pheA Bifunctional chorismate mutase/prephenate dehydratase, Escherichia coli [P0A9J8]

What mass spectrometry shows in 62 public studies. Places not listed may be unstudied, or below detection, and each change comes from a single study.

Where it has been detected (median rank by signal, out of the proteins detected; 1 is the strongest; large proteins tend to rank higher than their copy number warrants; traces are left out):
cultured cells (Escherichia coli with Escherichia virus T7); #550 of 2700 (1 study)
biofilm; #640 of 2100 (2 studies, 540 to 730)
cultured cells; #660 of 1800 (53 studies, middle half 480 to 890)
cultured cells (Escherichia coli with Piromyces finnis); #780 of 1600 (1 study)
cultured cells (Escherichia coli with Escherichia phage hildybeyeler); #1000 of 2400 (1 study)

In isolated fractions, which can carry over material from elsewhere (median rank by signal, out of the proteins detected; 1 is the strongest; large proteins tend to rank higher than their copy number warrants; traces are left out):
cultured cells, OOPS interphase; #110 of 1100 (1 study)
cultured cells, soluble high molecular weight fraction; #200 of 1800 (1 study)
cultured cells, protein aggregates; #250 of 2400 (1 study)
cultured cells, soluble fraction; #270 of 2100 (1 study)
culture medium (Escherichia phage lambda with Escherichia coli); #350 of 1500 (1 study)
cultured cells, insoluble fraction; #490 of 2100 (1 study)
cultured cells, membrane vesicles; #430 of 1500 (1 study)
cultured cells, membrane vesicles, gradient fraction 8; #550 of 2000 (1 study)

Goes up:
Escherichia coli K-12 cells | norvaline added vs no addition, editing-deficient IleRS | 1.6× (n=4)
Escherichia coli K-12 MG1655 cells grown in Gutnick minimal medium and nitrogen-starved for 24 h | hfq deletion vs wild type | 2× (n=3)
Escherichia coli K-12 MG1655 cultures in minimal medium | 0.95 mM glyphosate from start (chronic) vs vehicle control | 2.2× (n=3)
engineered formatotrophic Escherichia coli K4 strains carrying the mevalonate pathway plasmid | evolved K4Me1 vs K4e parental strain, during mevalonate production | 1.5× (n=4)
engineered formatotrophic Escherichia coli K4 strains carrying the mevalonate pathway plasmid | evolved K4Me2 vs K4e parental strain, during mevalonate production | 2× (n=4)
engineered formatotrophic Escherichia coli K4 strains | evolved K4Me2 vs K4e parental strain | 2× (n=3)
Escherichia coli BW25113 cells grown in Mueller Hinton broth, stationary phase | tolC ybjP double deletion vs wild type, stationary phase | 1.5× (n=3)
soluble fraction of E. coli delta metC cells grown in minimal medium to stationary phase | Resc4 expression vs natural metC expression | 2.5× (n=3)
human SNU-C5 colorectal cancer cells | EPEC-1 infection (2 h) vs uninfected | 13× (n=2)
human SNU-C5 colorectal cancer cells | EPEC-2 infection (2 h) vs uninfected | 10× (n=2)
human SNU-C5 colorectal cancer cells | EPEC-1 TirAA infection (2 h) vs uninfected | 14× (n=2)

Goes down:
Escherichia coli K-12 cells growing in LB | 90 min outgrowth vs stationary phase (0 min) | 5.1× (n=2)
Escherichia coli K-12 DH5α cells grown in M9LB medium | early stationary phase vs exponential phase | 2.3× (n=3)
OOPS interphase (protein-RNA adducts) from UV-cross-linked Escherichia coli K-12 DH5α cells grown in M9LB medium | exponential phase vs lag phase | 1.4× (n=3)
OOPS interphase (protein-RNA adducts) from UV-cross-linked Escherichia coli K-12 DH5α cells grown in M9LB medium | early stationary phase vs exponential phase | 1.8× (n=3)
Escherichia coli ATCC 25922 grown to early stationary phase in Mueller-Hinton broth | nitroxoline-resistant mutant M1 vs wild type | 1.6× (n=4)
Escherichia coli ATCC 25922 grown to early stationary phase in Mueller-Hinton broth | nitroxoline-resistant mutant M10 vs wild type | 1.8× (n=4)
Escherichia coli BW25113 cells grown anaerobically in LB with nitrate | mnmA deletion vs wild type | 8.2× (n=3)
Escherichia coli ATCC 25922 cells grown in LB to early stationary phase | corramycin (0.125x MIC) vs DMSO | 2.3× (n=4)
Escherichia coli BW25113 cells grown in M9 minimal medium | glucose plus casamino acids vs glucose only, wild type | 4.1× (n=3)
Escherichia coli BW25113 cells grown in M9 minimal medium | glucose plus casamino acids vs glucose only, argR deletion | 4.6× (n=3)
Escherichia coli cells grown in M9 minimal medium | strain LY177 vs strain BW25113, both in glucose | 4.2× (n=3)
Escherichia coli cells grown in M9 minimal medium | glucose plus casamino acids vs glucose only, strain LY177 | 1.8× (n=3)
Escherichia coli BW25113 cells grown in Mueller Hinton broth, exponential phase | tolC ybjP double deletion vs wild type, exponential phase | 1.6× (n=3)